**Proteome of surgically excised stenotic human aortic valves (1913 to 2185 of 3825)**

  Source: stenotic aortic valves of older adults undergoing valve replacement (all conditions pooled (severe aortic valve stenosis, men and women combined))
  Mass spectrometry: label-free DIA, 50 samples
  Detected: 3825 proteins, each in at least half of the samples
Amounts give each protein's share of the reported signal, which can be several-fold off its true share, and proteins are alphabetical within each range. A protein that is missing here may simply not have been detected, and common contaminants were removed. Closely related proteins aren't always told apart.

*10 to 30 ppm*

| gene | protein id | description |
| --- | --- | --- |
| ABCB6 | Q9NP58 | ATP-binding cassette sub-family B member 6 |
| ACAD9 | Q9H845 | Complex I assembly factor ACAD9, mitochondrial |
| ACY1 | Q03154 | Aminoacylase-1 |
| ACYP2 | P14621 | Acylphosphatase-2 |
| ADA2 | Q9NZK5 | Adenosine deaminase 2 |
| AFG3L2 | Q9Y4W6 | Mitochondrial inner membrane m-AAA protease component AFG3L2 |
| AGL | P35573 | Glycogen debranching enzyme |
| AIDA | Q96BJ3 | Axin interactor, dorsalization-associated protein |
| AIMP1 | Q12904 | Aminoacyl tRNA synthase complex-interacting multifunctional protein 1 |
| ALCAM | Q13740 | CD166 antigen |
| ALDH4A1 | P30038 | Delta-1-pyrroline-5-carboxylate dehydrogenase, mitochondrial |
| ALPL | P05186 | Alkaline phosphatase, tissue-nonspecific isozyme |
| AMDHD2 | Q9Y303 | N-acetylglucosamine-6-phosphate deacetylase |
| ANOS1 | P23352 | Anosmin-1 |
| ANTXR2 | P58335 | Anthrax toxin receptor 2 |
| APOA5 | Q6Q788 | Apolipoprotein A-V |
| ARFIP1 | P53367 | Arfaptin-1 |
| ARMC10 | Q8N2F6 | Armadillo repeat-containing protein 10 |
| ARSB | P15848 | Arylsulfatase B |
| ART4 | Q93070 | Ecto-ADP-ribosyltransferase 4 |
| ATG3 | Q9NT62 | Ubiquitin-like-conjugating enzyme ATG3 |
| ATP13A1 | Q9HD20 | Endoplasmic reticulum transmembrane helix translocase |
| BPNT2 | Q9NX62 | Golgi-resident adenosine 3',5'-bisphosphate 3'-phosphatase |
| CAPRIN1 | Q14444 | Caprin-1 |
| CASK | O14936 | Peripheral plasma membrane protein CASK |
| CAVIN2 | O95810 | Caveolae-associated protein 2 |
| CCDC50 | Q8IVM0 | Coiled-coil domain-containing protein 50 |
| CCN1 | O00622 | CCN family member 1 |
| CD209 | Q9NNX6 | CD209 antigen |
| CD40 | P25942 | Tumor necrosis factor receptor superfamily member 5 |
| CD99L2 | Q8TCZ2 | CD99 antigen-like protein 2 |
| CDC42EP1 | Q00587 | Cdc42 effector protein 1 |
| CDC42EP5 | Q6NZY7 | Cdc42 effector protein 5 |
| CDH19 | Q9H159 | Cadherin-19 |
| CHI3L1 | P36222 | Chitinase-3-like protein 1 |
| CLCC1 | Q96S66 | Chloride channel CLIC-like protein 1 |
| CMA1 | P23946 | Chymase |
| COL5A1 | P20908 | Collagen alpha-1(V) chain |
| COL5A2 | P05997 | Collagen alpha-2(V) chain |
| COMMD6 | Q7Z4G1 | COMM domain-containing protein 6 |
| CPOX | P36551 | Oxygen-dependent coproporphyrinogen-III oxidase, mitochondrial |
| CPT1A | P50416 | Carnitine O-palmitoyltransferase 1, liver isoform |
| CRABP2 | P29373 | Cellular retinoic acid-binding protein 2 |
| CSF1R | P07333 | Macrophage colony-stimulating factor 1 receptor |
| CTBP1 | Q13363 | C-terminal-binding protein 1 |
| CTHRC1 | Q96CG8 | Collagen triple helix repeat-containing protein 1 |
| CTNNA1 | P35221 | Catenin alpha-1 |
| CTSC | P53634 | Dipeptidyl peptidase 1 |
| CYB5B | O43169 | Cytochrome b5 type B |
| CYGB | Q8WWM9 | Cytoglobin |
| DDX5 | P17844 | Probable ATP-dependent RNA helicase DDX5 |
| DHX8/DHX15/DHX16 | Q14562 | ATP-dependent RNA helicase DHX8 |
| DLAT | P10515 | Dihydrolipoyllysine-residue acetyltransferase component of pyruvate dehydrogenase complex, mitochondrial |
| DLD | P09622 | Dihydrolipoyl dehydrogenase, mitochondrial |
| DNAJC3 | Q13217 | DnaJ homolog subfamily C member 3 |
| DNAJC5 | Q9H3Z4 | DnaJ homolog subfamily C member 5 |
| DNM2 | P50570 | Dynamin-2 |
| DTD1 | Q8TEA8 | D-aminoacyl-tRNA deacylase 1 |
| DYNC1LI1 | Q9Y6G9 | Cytoplasmic dynein 1 light intermediate chain 1 |
| ECHDC1 | Q9NTX5 | Ethylmalonyl-CoA decarboxylase |
| ECM2 | O94769 | Extracellular matrix protein 2 |
| EFHD2 | Q96C19 | EF-hand domain-containing protein D2 |
| EIF2S2 | P20042 | Eukaryotic translation initiation factor 2 subunit 2 |
| EIF3G | O75821 | Eukaryotic translation initiation factor 3 subunit G |
| EMC7 | Q9NPA0 | Endoplasmic reticulum membrane protein complex subunit 7 |
| EML1 | O00423 | Echinoderm microtubule-associated protein-like 1 |
| EPB41L3 | Q9Y2J2 | Band 4.1-like protein 3 |
| EPHX2 | P34913 | Bifunctional epoxide hydrolase 2 |
| EPS15L1 | Q9UBC2 | Epidermal growth factor receptor substrate 15-like 1 |
| ERLIN1 | O75477 | Erlin-1 |
| FARSB | Q9NSD9 | Phenylalanine--tRNA ligase beta subunit |
| FASN | P49327 | Fatty acid synthase |
| FECH | P22830 | Ferrochelatase, mitochondrial |
| FIBIN | Q8TAL6 | Fin bud initiation factor homolog |
| FKBP11 | Q9NYL4 | Peptidyl-prolyl cis-trans isomerase FKBP11 |
| FKBP5 | Q13451 | Peptidyl-prolyl cis-trans isomerase FKBP5 |
| FLII | Q13045 | Protein flightless-1 homolog |
| FNTA | P49354 | Protein farnesyltransferase/geranylgeranyltransferase type-1 subunit alpha |
| G3BP1 | Q13283 | Ras GTPase-activating protein-binding protein 1 |
| GALT | P07902 | Galactose-1-phosphate uridylyltransferase |
| GASK1B | Q6UWH4 | Golgi-associated kinase 1B |
| GATD1 | Q8NB37 | Glutamine amidotransferase-like class 1 domain-containing protein 1 |
| GBP1 | P32455 | Guanylate-binding protein 1 |
| GMPS | P49915 | GMP synthase [glutamine-hydrolyzing] |
| GNG7 | O60262 | Guanine nucleotide-binding protein G(I)/G(S)/G(O) subunit gamma-7 |
| GPD2 | P43304 | Glycerol-3-phosphate dehydrogenase, mitochondrial |
| GSDME | O60443 | Gasdermin-E |
| GSPT1 | P15170 | Eukaryotic peptide chain release factor GTP-binding subunit ERF3A |
| GSR | P00390 | Glutathione reductase, mitochondrial |
| GSTT2B/GSTT2 | P0CG30 | Glutathione S-transferase theta-2B |
| GUSB | P08236 | Beta-glucuronidase |
| H2AZ1/H2AZ2 | P0C0S5 | Histone H2A.Z |
| HARS1 | P12081 | Histidine--tRNA ligase, cytoplasmic |
| HCFC1 | P51610 | Host cell factor 1 |
| HDGFL3 | Q9Y3E1 | Hepatoma-derived growth factor-related protein 3 |
| HIP1 | O00291 | Huntingtin-interacting protein 1 |
| HMCN1 | Q96RW7 | Hemicentin-1 |
| HNRNPAB | Q99729 | Heterogeneous nuclear ribonucleoprotein A/B |
| HS1BP3 | Q53T59 | HCLS1-binding protein 3 |
| HSD17B11 | Q8NBQ5 | Estradiol 17-beta-dehydrogenase 11 |
| HSDL2 | Q6YN16 | Hydroxysteroid dehydrogenase-like protein 2 |
| HSPA13 | P48723 | Heat shock 70 kDa protein 13 |
| IARS1 | P41252 | Isoleucine--tRNA ligase, cytoplasmic |
| IGFBP4 | P22692 | Insulin-like growth factor-binding protein 4 |
| IGHV2-26 | A0A0B4J1V2 | Immunoglobulin heavy variable 2-26 |
| IGHV2-70D/IGHV2-70 | A0A0C4DH43 | Immunoglobulin heavy variable 2-70D |
| IGKV1-27 | A0A075B6S5 | Immunoglobulin kappa variable 1-27 |
| IGLV9-49 | A0A0B4J1Y8 | Immunoglobulin lambda variable 9-49 |
| ILVBL | A1L0T0 | 2-hydroxyacyl-CoA lyase 2 |
| IPO5 | O00410 | Importin-5 |
| IPO7 | O95373 | Importin-7 |
| ITGA6 | P23229 | Integrin alpha-6 |
| ITGA7 | Q13683 | Integrin alpha-7 |
| JPT2 | Q9H910 | Jupiter microtubule associated homolog 2 |
| KPNA6 | O60684 | Importin subunit alpha-7 |
| LEMD2 | Q8NC56 | LEM domain-containing protein 2 |
| LIPA | P38571 | Lysosomal acid lipase/cholesteryl ester hydrolase |
| LMO7 | Q8WWI1 | LIM domain only protein 7 |
| LMOD1 | P29536 | Leiomodin-1 |
| LPCAT2 | Q7L5N7 | Lysophosphatidylcholine acyltransferase 2 |
| LRRFIP1 | Q32MZ4 | Leucine-rich repeat flightless-interacting protein 1 |
| LYPLA2 | O95372 | Acyl-protein thioesterase 2 |
| MAN2B1 | O00754 | Lysosomal alpha-mannosidase |
| MAPRE2 | Q15555 | Microtubule-associated protein RP/EB family member 2 |
| MIEN1 | Q9BRT3 | Migration and invasion enhancer 1 |
| MPZL1 | O95297 | Myelin protein zero-like protein 1 |
| MSRB3 | Q8IXL7 | Methionine-R-sulfoxide reductase B3 |
| MTCH2 | Q9Y6C9 | Mitochondrial carrier homolog 2 |
| MVD | P53602 | Diphosphomevalonate decarboxylase |
| NACA | Q13765 | Nascent polypeptide-associated complex subunit alpha |
| NAP1L4 | Q99733 | Nucleosome assembly protein 1-like 4 |
| NAXD | Q8IW45 | ATP-dependent (S)-NAD(P)H-hydrate dehydratase |
| NCEH1 | Q6PIU2 | Neutral cholesterol ester hydrolase 1 |
| NCF4 | Q15080 | Neutrophil cytosol factor 4 |
| NDUFA7 | O95182 | NADH dehydrogenase [ubiquinone] 1 alpha subcomplex subunit 7 |
| NDUFB9 | Q9Y6M9 | NADH dehydrogenase [ubiquinone] 1 beta subcomplex subunit 9 |
| NDUFS3 | O75489 | NADH dehydrogenase [ubiquinone] iron-sulfur protein 3, mitochondrial |
| NEGR1 | Q7Z3B1 | Neuronal growth regulator 1 |
| NPEPL1 | Q8NDH3 | Probable aminopeptidase NPEPL1 |
| NUDT21 | O43809 | Cleavage and polyadenylation specificity factor subunit 5 |
| NUMA1 | Q14980 | Nuclear mitotic apparatus protein 1 |
| NUP62 | P37198 | Nuclear pore glycoprotein p62 |
| OCIAD1 | Q9NX40 | OCIA domain-containing protein 1 |
| OPTN | Q96CV9 | Optineurin |
| P2RX4 | Q99571 | P2X purinoceptor 4 |
| P4HA1 | P13674 | Prolyl 4-hydroxylase subunit alpha-1 |
| PALMD | Q9NP74 | Palmdelphin |
| PAWR | Q96IZ0 | PRKC apoptosis WT1 regulator protein |
| PCBD1 | P61457 | Pterin-4-alpha-carbinolamine dehydratase |
| PCK2 | Q16822 | Phosphoenolpyruvate carboxykinase [GTP], mitochondrial |
| PCSK9 | Q8NBP7 | Proprotein convertase subtilisin/kexin type 9 |
| PDCD4 | Q53EL6 | Programmed cell death protein 4 |
| PDXP | Q96GD0 | Chronophin |
| PECAM1 | P16284 | Platelet endothelial cell adhesion molecule |
| PFAS | O15067 | Phosphoribosylformylglycinamidine synthase |
| PFDN6 | O15212 | Prefoldin subunit 6 |
| PFKM | P08237 | ATP-dependent 6-phosphofructokinase, muscle type |
| PGM2L1 | Q6PCE3 | Glucose 1,6-bisphosphate synthase |
| PHLDB1 | Q86UU1 | Pleckstrin homology-like domain family B member 1 |
| PIN1 | Q13526 | Peptidyl-prolyl cis-trans isomerase NIMA-interacting 1 |
| PIP4K2A | P48426 | Phosphatidylinositol 5-phosphate 4-kinase type-2 alpha |
| PIR | O00625 | Pirin |
| PLCD1 | P51178 | 1-phosphatidylinositol 4,5-bisphosphate phosphodiesterase delta-1 |
| PLGRKT | Q9HBL7 | Plasminogen receptor (KT) |
| PLPP1 | O14494 | Phospholipid phosphatase 1 |
| PLPP3 | O14495 | Phospholipid phosphatase 3 |
| PLSCR4 | Q9NRQ2 | Phospholipid scramblase 4 |
| PLXNB2 | O15031 | Plexin-B2 |
| PPIH | O43447 | Peptidyl-prolyl cis-trans isomerase H |
| PPIL3 | Q9H2H8 | Peptidyl-prolyl cis-trans isomerase-like 3 |
| PPP1CA | P62136 | Serine/threonine-protein phosphatase PP1-alpha catalytic subunit |
| PPP1R14A | Q96A00 | Protein phosphatase 1 regulatory subunit 14A |
| PPP5C | P53041 | Serine/threonine-protein phosphatase 5 |
| PREB | Q9HCU5 | Guanine nucleotide-exchange factor SEC12 |
| PRKAA1 | Q13131 | 5'-AMP-activated protein kinase catalytic subunit alpha-1 |
| PRKDC | P78527 | DNA-dependent protein kinase catalytic subunit |
| PRMT1 | Q99873 | Protein arginine N-methyltransferase 1 |
| PRMT5 | O14744 | Protein arginine N-methyltransferase 5 |
| PROCR | Q9UNN8 | Endothelial protein C receptor |
| PRPS2 | P11908 | Ribose-phosphate pyrophosphokinase 2 |
| PSMD10 | O75832 | 26S proteasome non-ATPase regulatory subunit 10 |
| PSMD11 | O00231 | 26S proteasome non-ATPase regulatory subunit 11 |
| PSMD12 | O00232 | 26S proteasome non-ATPase regulatory subunit 12 |
| PTGR2 | Q8N8N7 | Prostaglandin reductase 2 |
| PTK2 | Q05397 | Focal adhesion kinase 1 |
| PTPN23 | Q9H3S7 | Tyrosine-protein phosphatase non-receptor type 23 |
| PTPRC | P08575 | Receptor-type tyrosine-protein phosphatase C |
| PTPRS | Q13332 | Receptor-type tyrosine-protein phosphatase S |
| PUF60 | Q9UHX1 | Poly(U)-binding-splicing factor PUF60 |
| QNG1 | Q5T6V5 | Queuosine 5'-phosphate N-glycosylase/hydrolase |
| RAB1C/RAB1B | Q92928 | Putative Ras-related protein Rab-1C |
| RAB4A | P20338 | Ras-related protein Rab-4A |
| RAB5A | P20339 | Ras-related protein Rab-5A |
| RAB8A | P61006 | Ras-related protein Rab-8A |
| RALA | P11233 | Ras-related protein Ral-A |
| RALB | P11234 | Ras-related protein Ral-B |
| RALYL | Q86SE5 | RNA-binding Raly-like protein |
| RBM8A | Q9Y5S9 | RNA-binding protein 8A |
| RDX | P35241 | Radixin |
| RPL31 | P62899 | Large ribosomal subunit protein eL31 |
| RPS24 | P62847 | Small ribosomal subunit protein eS24 |
| RTCA | O00442 | RNA 3'-terminal phosphate cyclase |
| SAE1 | Q9UBE0 | SUMO-activating enzyme subunit 1 |
| SAMM50 | Q9Y512 | Sorting and assembly machinery component 50 homolog |
| SBDS | Q9Y3A5 | Ribosome maturation protein SBDS |
| SCAMP3 | O14828 | Secretory carrier-associated membrane protein 3 |
| SCRN2 | Q96FV2 | Secernin-2 |
| SDF2L1 | Q9HCN8 | Stromal cell-derived factor 2-like protein 1 |
| SEPTIN6 | Q14141 | Septin-6 |
| SF3A2 | Q15428 | Splicing factor 3A subunit 2 |
| SF3B3 | Q15393 | Splicing factor 3B subunit 3 |
| SFXN1 | Q9H9B4 | Sideroflexin-1 |
| SGCB | Q16585 | Beta-sarcoglycan |
| SGTA | O43765 | Small glutamine-rich tetratricopeptide repeat-containing protein alpha |
| SH3D19 | Q5HYK7 | SH3 domain-containing protein 19 |
| SH3KBP1 | Q96B97 | SH3 domain-containing kinase-binding protein 1 |
| SHMT2 | P34897 | Serine hydroxymethyltransferase, mitochondrial |
| SIRPA | P78324 | Tyrosine-protein phosphatase non-receptor type substrate 1 |
| SLC12A4 | Q9UP95 | Solute carrier family 12 member 4 |
| SLC1A5 | Q15758 | Neutral amino acid transporter B(0) |
| SLC25A12 | O75746 | Electrogenic aspartate/glutamate antiporter SLC25A12, mitochondrial |
| SLC2A1 | P11166 | Solute carrier family 2, facilitated glucose transporter member 1 |
| SLK | Q9H2G2 | STE20-like serine/threonine-protein kinase |
| SMS | P52788 | Spermine synthase |
| SNCA | P37840 | Alpha-synuclein |
| SNF8 | Q96H20 | Vacuolar-sorting protein SNF8 |
| SNRNP70 | P08621 | U1 small nuclear ribonucleoprotein 70 kDa |
| SNRPF | P62306 | Small nuclear ribonucleoprotein F |
| SNX1 | Q13596 | Sorting nexin-1 |
| SORBS2 | O94875 | Sorbin and SH3 domain-containing protein 2 |
| SPCS3 | P61009 | Signal peptidase complex subunit 3 |
| SPNS1 | Q9H2V7 | Protein spinster homolog 1 |
| SPTA1 | P02549 | Spectrin alpha chain, erythrocytic 1 |
| SPTB | P11277 | Spectrin beta chain, erythrocytic |
| STAM | Q92783 | Signal transducing adapter molecule 1 |
| STAT5B | P51692 | Signal transducer and activator of transcription 5B |
| STAT6 | P42226 | Signal transducer and activator of transcription 6 |
| STK38L | Q9Y2H1 | Serine/threonine-protein kinase 38-like |
| SULT1A4/SULT1A3 | P0DMN0 | Sulfotransferase 1A4 |
| SVIL | O95425 | Supervillin |
| SWAP70 | Q9UH65 | Switch-associated protein 70 |
| TARS1 | P26639 | Threonine--tRNA ligase 1, cytoplasmic |
| TCEAL3/TCEAL5 | Q969E4 | Transcription elongation factor A protein-like 3 |
| TECR | Q9NZ01 | Very-long-chain enoyl-CoA reductase |
| TFPI | P10646 | Tissue factor pathway inhibitor |
| TGOLN2 | O43493 | Trans-Golgi network integral membrane protein 2 |
| THYN1 | Q9P016 | Thymocyte nuclear protein 1 |
| TIPRL | O75663 | TIP41-like protein |
| TKFC | Q3LXA3 | Triokinase/FMN cyclase |
| TMX3 | Q96JJ7 | Protein disulfide-isomerase TMX3 |
| TNFRSF11B | O00300 | Tumor necrosis factor receptor superfamily member 11B |
| TOM1L2 | Q6ZVM7 | TOM1-like protein 2 |
| TPD52L1 | Q16890 | Tumor protein D53 |
| TPP2 | P29144 | Tripeptidyl-peptidase 2 |
| TRIM21 | P19474 | E3 ubiquitin-protein ligase TRIM21 |
| TRIP10 | Q15642 | Cdc42-interacting protein 4 |
| TRPV2 | Q9Y5S1 | Transient receptor potential cation channel subfamily V member 2 |
| TSNAX | Q99598 | Translin-associated protein X |
| TSPAN6 | O43657 | Tetraspanin-6 |
| TWF1 | Q12792 | Twinfilin-1 |
| TXN2 | Q99757 | Thioredoxin, mitochondrial |
| UAP1 | Q16222 | UDP-N-acetylhexosamine pyrophosphorylase |
| UBA5 | Q9GZZ9 | Ubiquitin-like modifier-activating enzyme 5 |
| UBA7 | P41226 | Ubiquitin-like modifier-activating enzyme 7 |
| UBQLN2 | Q9UHD9 | Ubiquilin-2 |
| UCHL3 | P15374 | Ubiquitin carboxyl-terminal hydrolase isozyme L3 |
| UQCRQ | O14949 | Cytochrome b-c1 complex subunit 8 |
| VCAM1 | P19320 | Vascular cell adhesion protein 1 |
| VPS26B | Q4G0F5 | Vacuolar protein sorting-associated protein 26B |
| VPS28 | Q9UK41 | Vacuolar protein sorting-associated protein 28 homolog |
| VTA1 | Q9NP79 | Vacuolar protein sorting-associated protein VTA1 homolog |
| VWA1 | Q6PCB0 | von Willebrand factor A domain-containing protein 1 |
| XPO1 | O14980 | Exportin-1 |